== Atp5h ATP synthase, H+ transporting, mitochondrial Fo complex, subunit d in Rattus norvegicus ==

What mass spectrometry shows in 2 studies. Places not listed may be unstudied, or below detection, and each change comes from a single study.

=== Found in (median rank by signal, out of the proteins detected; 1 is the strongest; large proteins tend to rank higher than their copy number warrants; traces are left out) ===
  right ventricle  #70 of 5300 (1 study)
  left ventricle  #89 of 5400 (1 study)
  left atrium  #92 of 5600 (1 study)
  right atrium  #100 of 5700 (1 study)

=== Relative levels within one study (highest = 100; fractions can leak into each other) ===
  right ventricle 100, left ventricle 83, left atrium 55, right atrium 49

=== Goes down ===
  Tbx18 transduction vs GFP transduction — neonatal rat ventricular myocytes in culture — 1.4× (n=5)

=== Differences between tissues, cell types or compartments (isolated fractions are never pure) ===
  left atrium vs left ventricle — heart tissue of rats — 1.5× lower (n=3)
  right atrium vs right ventricle — heart tissue of rats — 2× lower (n=3)